**Escherichia coli otsB (Trehalose-6-phosphate phosphatase)**

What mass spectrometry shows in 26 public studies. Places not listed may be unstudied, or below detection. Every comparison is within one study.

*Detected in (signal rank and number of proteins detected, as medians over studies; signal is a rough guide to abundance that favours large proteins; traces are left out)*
- cultured cells (Escherichia coli with Escherichia phage hildybeyeler)  rank 740 of 2400 (1 study)
- cultured cells  rank 1000 of 2000 (21 studies, middle half 860 to 1200)
- biofilm  rank 1300 of 2100 (2 studies, 1100 to 1600)

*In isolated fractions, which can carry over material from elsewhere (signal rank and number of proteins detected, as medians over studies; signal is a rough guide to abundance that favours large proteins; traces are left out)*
- cultured cells, protein aggregates  rank 640 of 2400 (1 study)

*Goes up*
- Escherichia coli K-12 cells | valine added vs no addition, editing-deficient IleRS with clpB deletion | 1.6× (n=4)
- Escherichia coli K-12 cells | valine added vs no addition, editing-deficient IleRS | 1.7× (n=4)
- uropathogenic Escherichia coli CFT073 cells grown in MOPS glucose minimal medium | fur deletion vs wild type, anaerobic growth | 2.1× (n=3)
- uropathogenic Escherichia coli CFT073 cells grown in MOPS glucose minimal medium | fur ryhB double deletion vs wild type, aerobic growth | 1.6× (n=3)
- Escherichia coli K-12 MG1655 cells grown in MOPS glucose minimal medium | aerobic vs anaerobic growth, wild type | 1.6× (n=3)
- Escherichia coli K-12 DH5α cells grown in M9LB medium | early stationary phase vs exponential phase | 1.4× (n=3)
- OOPS interphase (protein-RNA adducts) from UV-cross-linked Escherichia coli K-12 DH5α cells grown in M9LB medium | early stationary phase vs exponential phase | 1.4× (n=3)
- Escherichia coli BW25113 cells grown in M9 minimal medium | argR deletion vs wild type, both in glucose | 1.6× (n=3)
- Escherichia coli cells grown in M9 minimal medium | strain LY177 vs strain BW25113, both in glucose | 1.6× (n=3)

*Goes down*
- Escherichia coli K-12 cells growing in LB | 90 min outgrowth vs stationary phase (0 min) | 4.5× (n=2)
- Escherichia coli K-12 MG1655 cells grown in Gutnick minimal medium and nitrogen-starved for 24 h | hfq deletion vs wild type | 2× (n=3)
- Escherichia coli K-12 MG1655 cultures | lon E240K suppressor vs rnpA49 parent, both at 30 C | 1.3× (n=2)
- Escherichia coli K-12 MG1655 cultures | lon E240K suppressor vs rnpA49 parent, both at 40 C | 1.6× (n=2)
- Escherichia coli BW25113 cells grown anaerobically in LB with nitrate | tusA deletion vs wild type | 1.9× (n=3)
- Escherichia coli BW25113 cells grown anaerobically in LB with nitrate | mnmA deletion vs wild type | 1.7× (n=3)
- engineered formatotrophic Escherichia coli K4 strains carrying the mevalonate pathway plasmid | evolved K4Me1 vs K4e parental strain, during mevalonate production | 3.5× (n=4)
- engineered formatotrophic Escherichia coli K4 strains carrying the mevalonate pathway plasmid | evolved K4Me2 vs K4e parental strain, during mevalonate production | 7.6× (n=4)
- engineered formatotrophic Escherichia coli K4 strains | evolved K4Me1 vs K4e parental strain | 1.9× (n=3)
- engineered formatotrophic Escherichia coli K4 strains | evolved K4Me2 vs K4e parental strain | 2.3× (n=3)
- Escherichia coli cells grown in M9 minimal medium | glucose plus casamino acids vs glucose only, strain LY177 | 3.1× (n=3)
- engineered E. coli strain MX203 cultures | 0.05 mM IPTG vs no IPTG, phaB plasmid | 1.6× (n=3)
- engineered E. coli strain MX203 cultures | 0.5 mM IPTG vs no IPTG, phaB plasmid | 1.5× (n=3)